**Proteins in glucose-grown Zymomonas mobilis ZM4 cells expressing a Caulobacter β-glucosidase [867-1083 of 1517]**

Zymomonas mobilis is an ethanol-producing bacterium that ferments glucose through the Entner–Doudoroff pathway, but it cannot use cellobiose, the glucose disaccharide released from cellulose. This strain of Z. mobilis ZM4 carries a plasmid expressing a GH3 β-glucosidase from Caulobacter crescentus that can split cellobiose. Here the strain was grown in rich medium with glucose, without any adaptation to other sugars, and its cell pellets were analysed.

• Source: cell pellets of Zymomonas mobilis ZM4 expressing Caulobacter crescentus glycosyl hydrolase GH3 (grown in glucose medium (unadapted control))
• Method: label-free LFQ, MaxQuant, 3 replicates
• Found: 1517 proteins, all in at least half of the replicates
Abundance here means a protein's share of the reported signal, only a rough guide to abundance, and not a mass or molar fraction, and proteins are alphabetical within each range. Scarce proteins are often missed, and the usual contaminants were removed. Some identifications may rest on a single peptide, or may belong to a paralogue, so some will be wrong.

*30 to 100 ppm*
{"gene_or_accession": "aroK", "name": "Shikimate kinase"}
{"gene_or_accession": "dgtP", "name": "Deoxyguanosinetriphosphate triphosphohydrolase-like protein"}
{"gene_or_accession": "hisE", "name": "Phosphoribosyl-ATP pyrophosphatase"}
{"gene_or_accession": "miaA", "name": "tRNA dimethylallyltransferase"}
{"gene_or_accession": "mnmE", "name": "tRNA modification GTPase MnmE"}
{"gene_or_accession": "nadK", "name": "NAD kinase"}
{"gene_or_accession": "nrdR", "name": "Transcriptional repressor NrdR"}
{"gene_or_accession": "phoC", "name": "Acid phosphatase"}
{"gene_or_accession": "phoD", "name": "Alkaline phosphatase PhoD"}
{"gene_or_accession": "pth", "name": "Peptidyl-tRNA hydrolase"}
{"gene_or_accession": "queF", "name": "NADPH-dependent 7-cyano-7-deazaguanine reductase"}
{"gene_or_accession": "rlmH", "name": "Ribosomal RNA large subunit methyltransferase H"}
{"gene_or_accession": "rmuC", "name": "DNA recombination protein RmuC homolog"}
{"gene_or_accession": "rnhB", "name": "Ribonuclease HII"}
{"gene_or_accession": "rsmA", "name": "Ribosomal RNA small subunit methyltransferase A"}
{"gene_or_accession": "sacB", "name": "Levansucrase"}
{"gene_or_accession": "shc", "name": "Squalene--hopene cyclase"}
{"gene_or_accession": "tatA", "name": "Sec-independent protein translocase protein TatA"}
{"gene_or_accession": "thiC", "name": "Phosphomethylpyrimidine synthase"}
{"gene_or_accession": "tilS", "name": "tRNA(Ile)-lysidine synthase"}
{"gene_or_accession": "trmD", "name": "tRNA (guanine-N(1)-)-methyltransferase"}
{"gene_or_accession": "truA", "name": "tRNA pseudouridine synthase A"}
{"gene_or_accession": "uppS", "name": "Isoprenyl transferase"}
{"gene_or_accession": "uvrC", "name": "UvrABC system protein C"}
{"gene_or_accession": "ZMO0003", "name": ""}
{"gene_or_accession": "ZMO0011", "name": "RiboL-PSP-HEPN domain-containing protein"}
{"gene_or_accession": "ZMO0013", "name": "dITP/XTP pyrophosphatase"}
{"gene_or_accession": "ZMO0018", "name": ""}
{"gene_or_accession": "ZMO0028", "name": "Restriction endonuclease"}
{"gene_or_accession": "ZMO0036", "name": "DUF1491 family protein"}
{"gene_or_accession": "ZMO0037", "name": "PTS IIA-like nitrogen-regulatory protein PtsN"}
{"gene_or_accession": "ZMO0061", "name": "Histidine acid phosphatase"}
{"gene_or_accession": "ZMO0068", "name": "Sel1 domain protein repeat-containing protein"}
{"gene_or_accession": "ZMO0079", "name": "Response regulator receiver protein"}
{"gene_or_accession": "ZMO0082", "name": "Chemotaxis protein methyltransferase"}
{"gene_or_accession": "ZMO0092", "name": "Uncharacterized protein"}
{"gene_or_accession": "ZMO0115", "name": "Probable branched-chain-amino-acid aminotransferase"}
{"gene_or_accession": "ZMO0121", "name": "Replication-associated recombination protein A"}
{"gene_or_accession": "ZMO0124", "name": "ATPase-like protein"}
{"gene_or_accession": "ZMO0131", "name": "Metallophosphoesterase"}
{"gene_or_accession": "ZMO0150", "name": "GCN5-related N-acetyltransferase"}
{"gene_or_accession": "ZMO0164", "name": "Cell division and transport-associated protein TolA"}
{"gene_or_accession": "ZMO0173", "name": "Cell division protein ZapA"}
{"gene_or_accession": "ZMO0190", "name": "Transcriptional regulator, RpiR family"}
{"gene_or_accession": "ZMO0191", "name": "DSBA oxidoreductase"}
{"gene_or_accession": "ZMO0208", "name": "GCN5-related N-acetyltransferase"}
{"gene_or_accession": "ZMO0222", "name": "DUF1330 domain-containing protein"}
{"gene_or_accession": "ZMO0224", "name": "Methionine biosynthesis protein MetW"}
{"gene_or_accession": "ZMO0230", "name": "ABC transporter related protein"}
{"gene_or_accession": "ZMO0243", "name": "Uncharacterized protein"}
{"gene_or_accession": "ZMO0252", "name": "Major intrinsic protein"}
{"gene_or_accession": "ZMO0269", "name": "Uncharacterized protein"}
{"gene_or_accession": "ZMO0283", "name": "Efflux pump membrane transporter"}
{"gene_or_accession": "ZMO0305", "name": "Stress responsive alpha-beta barrel domain protein"}
{"gene_or_accession": "ZMO0315", "name": "C-type lysozyme inhibitor domain-containing protein"}
{"gene_or_accession": "ZMO0341", "name": "Short-chain dehydrogenase/reductase SDR"}
{"gene_or_accession": "ZMO0356", "name": "Cell shape-determining protein MreC"}
{"gene_or_accession": "ZMO0359", "name": "Penicillin-binding protein 2"}
{"gene_or_accession": "ZMO0428", "name": "FeS assembly SUF system protein"}
{"gene_or_accession": "ZMO0429", "name": "Iron-sulfur cluster assembly accessory protein"}
{"gene_or_accession": "ZMO0430", "name": "Pyrimidine 5'-nucleotidase"}
{"gene_or_accession": "ZMO0432", "name": "Arginase/agmatinase/formiminoglutamase"}
{"gene_or_accession": "ZMO0476", "name": "Riboflavin biosynthesis protein RibD"}
{"gene_or_accession": "ZMO0495", "name": "Translocation and assembly module TamB C-terminal domain-containing protein"}
{"gene_or_accession": "ZMO0497", "name": ""}
{"gene_or_accession": "ZMO0547", "name": "Chloride channel core"}
{"gene_or_accession": "ZMO0565", "name": "ATP-dependent helicase HrpB"}
{"gene_or_accession": "ZMO0571", "name": "Binding-protein-dependent transport systems inner membrane component"}
{"gene_or_accession": "ZMO0597", "name": "Uncharacterized protein"}
{"gene_or_accession": "ZMO0598", "name": "Integrase family protein"}
{"gene_or_accession": "ZMO0609", "name": "Flagellar basal-body rod protein FlgG"}
{"gene_or_accession": "ZMO0619", "name": "Flagella basal body P-ring formation protein FlgA"}
{"gene_or_accession": "ZMO0621", "name": "Negative regulator of flagellin synthesis"}
{"gene_or_accession": "ZMO0624", "name": ""}
{"gene_or_accession": "ZMO0643", "name": "Flagellar motor switch protein FliM"}
{"gene_or_accession": "ZMO0644", "name": "Flagellar motor switch protein FliN"}
{"gene_or_accession": "ZMO0657", "name": "Arginine/ornithine succinyltransferase subunit"}
{"gene_or_accession": "ZMO0658", "name": "Peptidase M20"}
{"gene_or_accession": "ZMO0659", "name": "HAD-superfamily subfamily IB hydrolase, TIGR01490"}
{"gene_or_accession": "ZMO0664", "name": "Dicarboxylate transport domain-containing protein"}
{"gene_or_accession": "ZMO0675", "name": "Transcriptional regulator, LysR family"}
{"gene_or_accession": "ZMO0681", "name": "CRISPR-associated helicase Cas3 family"}
{"gene_or_accession": "ZMO0695", "name": "Uncharacterized protein"}
{"gene_or_accession": "ZMO0706", "name": ""}
{"gene_or_accession": "ZMO0737", "name": ""}
{"gene_or_accession": "ZMO0758", "name": "Isochorismatase hydrolase"}
{"gene_or_accession": "ZMO0780", "name": "RND efflux system, outer membrane lipoprotein, NodT family"}
{"gene_or_accession": "ZMO0784", "name": ""}
{"gene_or_accession": "ZMO0786", "name": "Membrane bound FAD containing D-sorbitol dehydrogenase"}
{"gene_or_accession": "ZMO0794", "name": "Prolyl oligopeptidase"}
{"gene_or_accession": "ZMO0798", "name": "RND efflux system, outer membrane lipoprotein, NodT family"}
{"gene_or_accession": "ZMO0801", "name": "Secretion protein HlyD family protein"}
{"gene_or_accession": "ZMO0805", "name": "NLP/P60 protein"}
{"gene_or_accession": "ZMO0825", "name": "Peptidoglycan glycosyltransferase"}
{"gene_or_accession": "ZMO0853", "name": "Peptidyl-prolyl cis-trans isomerase"}
{"gene_or_accession": "ZMO0864", "name": "Cytidine deaminase"}
{"gene_or_accession": "ZMO0888", "name": "Resolvase domain protein"}
{"gene_or_accession": "ZMO0893", "name": "Beta-lactamase"}
{"gene_or_accession": "ZMO0894", "name": "NERD domain protein"}
{"gene_or_accession": "ZMO0904", "name": "beta-galactosidase"}
{"gene_or_accession": "ZMO0909", "name": "Glycosyl transferase group 1"}
{"gene_or_accession": "ZMO0912", "name": "DUF885 domain-containing protein"}
{"gene_or_accession": "ZMO0916", "name": "Heavy metal transport/detoxification protein"}
{"gene_or_accession": "ZMO0926", "name": "Mammalian cell entry related domain protein"}
{"gene_or_accession": "ZMO0951", "name": "coproporphyrinogen oxidase"}
{"gene_or_accession": "ZMO0952", "name": ""}
{"gene_or_accession": "ZMO0961", "name": "Cytochrome c class I"}
{"gene_or_accession": "ZMO0979", "name": "TonB-dependent receptor"}
{"gene_or_accession": "ZMO0984", "name": "Peptidase M23"}
{"gene_or_accession": "ZMO0998", "name": ""}
{"gene_or_accession": "ZMO0999", "name": "Threonylcarbamoyl-AMP synthase"}
{"gene_or_accession": "ZMO1005", "name": "Methyltransferase"}
{"gene_or_accession": "ZMO1007", "name": "Uncharacterized protein"}
{"gene_or_accession": "ZMO1015", "name": "ABC-type transport auxiliary lipoprotein component domain-containing protein"}
{"gene_or_accession": "ZMO1017", "name": "ABC transporter related protein"}
{"gene_or_accession": "ZMO1029", "name": "ABC transporter related protein"}
{"gene_or_accession": "ZMO1041", "name": "NUDIX hydrolase"}
{"gene_or_accession": "ZMO1055", "name": "Diguanylate cyclase/phosphodiesterase"}
{"gene_or_accession": "ZMO1057", "name": "GCN5-related N-acetyltransferase"}
{"gene_or_accession": "ZMO1084", "name": "Cyclic di-GMP-binding protein"}
{"gene_or_accession": "ZMO1094", "name": "Beta-lactamase domain protein"}
{"gene_or_accession": "ZMO1121", "name": "Transcriptional regulator, MerR family"}
{"gene_or_accession": "ZMO1149", "name": "Zinc metalloprotease"}
{"gene_or_accession": "ZMO1158", "name": "Aspartate racemase"}
{"gene_or_accession": "ZMO1183", "name": "TPR repeat-containing protein"}
{"gene_or_accession": "ZMO1197", "name": ""}
{"gene_or_accession": "ZMO1203", "name": ""}
{"gene_or_accession": "ZMO1221", "name": "Uncharacterized protein"}
{"gene_or_accession": "ZMO1251", "name": "DUF3617 family protein"}
{"gene_or_accession": "ZMO1268", "name": "DNA-binding MarR family transcriptional regulator"}
{"gene_or_accession": "ZMO1272", "name": "Succinylglutamic semialdehyde dehydrogenase"}
{"gene_or_accession": "ZMO1277", "name": ""}
{"gene_or_accession": "ZMO1284", "name": "Gluconate 2-dehydrogenase (Acceptor)"}
{"gene_or_accession": "ZMO1291", "name": "Peptidase S10 serine carboxypeptidase"}
{"gene_or_accession": "ZMO1305", "name": "BMFP domain-containing protein YqiC"}
{"gene_or_accession": "ZMO1306", "name": "Hemolysin A"}
{"gene_or_accession": "ZMO1311", "name": ""}
{"gene_or_accession": "ZMO1318", "name": "Thymidylate kinase"}
{"gene_or_accession": "ZMO1325", "name": "Nucleotide-binding protein ZMO1325"}
{"gene_or_accession": "ZMO1326", "name": "PTS system fructose subfamily IIA component"}
{"gene_or_accession": "ZMO1341", "name": "Metalloprotease"}
{"gene_or_accession": "ZMO1391", "name": "Diacylglycerol kinase catalytic region"}
{"gene_or_accession": "ZMO1392", "name": "DUF2141 domain-containing protein"}
{"gene_or_accession": "ZMO1401", "name": "Exodeoxyribonuclease III Xth"}
{"gene_or_accession": "ZMO1414", "name": "Peptidase M22 glycoprotease"}
{"gene_or_accession": "ZMO1432", "name": "Fusaric acid resistance protein conserved region"}
{"gene_or_accession": "ZMO1434", "name": "LPS-assembly lipoprotein"}
{"gene_or_accession": "ZMO1439", "name": "Nitrilase/cyanide hydratase and apolipoprotein N-acyltransferase"}
{"gene_or_accession": "ZMO1455", "name": "Resolvase domain protein"}
{"gene_or_accession": "ZMO1462", "name": "Thiamine pyrimidine synthase"}
{"gene_or_accession": "ZMO1506", "name": "Uncharacterized protein"}
{"gene_or_accession": "ZMO1510", "name": ""}
{"gene_or_accession": "ZMO1525", "name": "RND efflux system, outer membrane lipoprotein, NodT family"}
{"gene_or_accession": "ZMO1528", "name": "Acriflavin resistance protein"}
{"gene_or_accession": "ZMO1540", "name": "FeoA family protein"}
{"gene_or_accession": "ZMO1554", "name": "Ribosomal RNA small subunit methyltransferase E"}
{"gene_or_accession": "ZMO1561", "name": "Short-chain dehydrogenase/reductase SDR"}
{"gene_or_accession": "ZMO1569", "name": "Pyruvate formate-lyase-activating enzyme"}
{"gene_or_accession": "ZMO1576", "name": "Short-chain dehydrogenase/reductase SDR"}
{"gene_or_accession": "ZMO1593", "name": "Peptidase M61 domain protein"}
{"gene_or_accession": "ZMO1603", "name": "Beta-lactamase hydrolase-like protein phosphatase-like domain-containing protein"}
{"gene_or_accession": "ZMO1612", "name": "Toluene tolerance family protein"}
{"gene_or_accession": "ZMO1622", "name": ""}
{"gene_or_accession": "ZMO1625", "name": ""}
{"gene_or_accession": "ZMO1644", "name": "DEAD/DEAH box helicase domain protein"}
{"gene_or_accession": "ZMO1671", "name": "Uncharacterized protein"}
{"gene_or_accession": "ZMO1679", "name": "AMP nucleosidase"}
{"gene_or_accession": "ZMO1688", "name": "Folate-binding protein YgfZ"}
{"gene_or_accession": "ZMO1699", "name": "Exodeoxyribonuclease III Xth"}
{"gene_or_accession": "ZMO1701", "name": "Outer membrane lipoprotein carrier protein LolA"}
{"gene_or_accession": "ZMO1704", "name": "Peptidase S16 lon domain protein"}
{"gene_or_accession": "ZMO1723", "name": "Purine nucleoside phosphorylase"}
{"gene_or_accession": "ZMO1728", "name": "Uncharacterized protein"}
{"gene_or_accession": "ZMO1730", "name": "serine O-acetyltransferase"}
{"gene_or_accession": "ZMO1748", "name": "Transcriptional regulator, ArsR family"}
{"gene_or_accession": "ZMO1750", "name": "Proteinase inhibitor I42 chagasin domain-containing protein"}
{"gene_or_accession": "ZMO1761", "name": ""}
{"gene_or_accession": "ZMO1766", "name": "Mg2 transporter protein CorA family protein"}
{"gene_or_accession": "ZMO1772", "name": "NAD(P)H quinone oxidoreductase, PIG3 family"}
{"gene_or_accession": "ZMO1781", "name": "MscS Mechanosensitive ion channel"}
{"gene_or_accession": "ZMO1801", "name": "Integration host factor subunit beta"}
{"gene_or_accession": "ZMO1808", "name": "Uncharacterized protein"}
{"gene_or_accession": "ZMO1811", "name": ""}
{"gene_or_accession": "ZMO1853", "name": "Dihydrodipicolinate synthetase"}
{"gene_or_accession": "ZMO1855", "name": "Glutamine amidotransferase class-I"}
{"gene_or_accession": "ZMO1861", "name": "2-nitropropane dioxygenase NPD"}
{"gene_or_accession": "ZMO1869", "name": "Ribonuclease I-like protein"}
{"gene_or_accession": "ZMO1876", "name": "DUF2497 domain-containing protein"}
{"gene_or_accession": "ZMO1877", "name": "Glutamine cyclotransferase"}
{"gene_or_accession": "ZMO1887", "name": "Isochorismatase hydrolase"}
{"gene_or_accession": "ZMO1890", "name": "Mitochondrial processing peptidase-like protein"}
{"gene_or_accession": "ZMO1903", "name": "Hydroxymethylbilane synthase"}
{"gene_or_accession": "ZMO1908", "name": "SmpA/OmlA domain protein"}
{"gene_or_accession": "ZMO1914", "name": "Integrase family protein"}
{"gene_or_accession": "ZMO1915", "name": ""}
{"gene_or_accession": "ZMO1917", "name": "8-amino-7-oxononanoate synthase"}
{"gene_or_accession": "ZMO1918", "name": ""}
{"gene_or_accession": "ZMO1921", "name": ""}
{"gene_or_accession": "ZMO1923", "name": "Sulfatase"}
{"gene_or_accession": "ZMO1932", "name": "Uncharacterized protein"}
{"gene_or_accession": "ZMO1969", "name": "Sel1 domain protein repeat-containing protein"}
{"gene_or_accession": "ZMO1976", "name": "Secreted protein"}
{"gene_or_accession": "ZMO1978", "name": "ParB-like partition protein"}
{"gene_or_accession": "ZMO1989", "name": "Methylated-DNA/protein-cysteine methyltransferase"}
{"gene_or_accession": "ZMO1992", "name": "Carboxymethylenebutenolidase"}
{"gene_or_accession": "ZMO1998", "name": ""}
{"gene_or_accession": "ZMO2012", "name": "Carrier domain-containing protein"}
{"gene_or_accession": "ZMO2041", "name": ""}
{"gene_or_accession": "ZMOp32x011", "name": ""}
{"gene_or_accession": "ZMOp32x021", "name": ""}
{"gene_or_accession": "ZMOp33x021", "name": ""}
{"gene_or_accession": "ZMOp33x023", "name": ""}
{"gene_or_accession": "ZMOp33x031", "name": ""}
{"gene_or_accession": "ZMOp36x038", "name": ""}
{"gene_or_accession": "ZMOp36x039", "name": ""}
{"gene_or_accession": "ZMOp36x040", "name": ""}
{"gene_or_accession": "ZMOp39x009", "name": ""}